## htpG (Chaperone protein HtpG), Pseudomonas putida [Q88FB9]

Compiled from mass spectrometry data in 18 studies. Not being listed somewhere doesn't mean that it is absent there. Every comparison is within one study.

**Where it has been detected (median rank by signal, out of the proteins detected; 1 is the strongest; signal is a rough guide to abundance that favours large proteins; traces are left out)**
- cultured cells [rank 52 of 2000 (17 studies, middle half 24 to 88)]

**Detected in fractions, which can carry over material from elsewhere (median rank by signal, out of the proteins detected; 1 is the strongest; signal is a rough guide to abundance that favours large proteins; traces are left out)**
- cultured cells, membranes [rank 33 of 2400 (1 study)]

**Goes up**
- Pseudomonas putida KT2440 strain HGL0496 cultured in M9 glucose medium | isoprenol vs no isoprenol | 1.7x (n=3)
- Pseudomonas putida KT2440 strain HGL0500 cultured in M9 glucose medium | isoprenol vs no isoprenol | 1.9x (n=3)

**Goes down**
- engineered Pseudomonas putida KT2440 strain 2162 cells | gacA deletion vs parent strain | 1.8x (n=4)
- cells of engineered Pseudomonas putida KT2440 strains | evolved strain LSM1 vs parental strain JE3692, both in high sugar mixture medium | 1.8x (n=4)
- Pseudomonas putida KT2440 engineered strain 2595 | 24 h vs 8 h in deepwell plates | 1.7x (n=3)
- Pseudomonas putida KT2440 engineered strain 2595 | 48 h vs 8 h in deepwell plates | 1.8x (n=3)
- Pseudomonas putida KT2440 engineered strain 2595 | 48 h vs 8 h in tubes | 1.6x (n=3)
- Pseudomonas putida KT2440 cells in early exponential growth | 0.2 mM NaF vs no NaF in crcB deletion | 1.5x (n=3)

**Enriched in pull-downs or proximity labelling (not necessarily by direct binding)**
- Pseudomonas putida KT2440 cells labeled in situ and enriched on streptavidin | PQQ2 probe vs native PQQ | 4.9x (n=4)
- Pseudomonas putida KT2440 cells labeled in situ and enriched on streptavidin | PQQ4 probe vs native PQQ | 2.3x (n=4)
- Pseudomonas putida KT2440 cells labeled in situ and enriched on streptavidin | PQQ6 probe vs native PQQ | 3x (n=4)
- Pseudomonas putida KT2440 cells labeled in situ and enriched on streptavidin | PQQ8 probe vs native PQQ | 5.4x (n=4)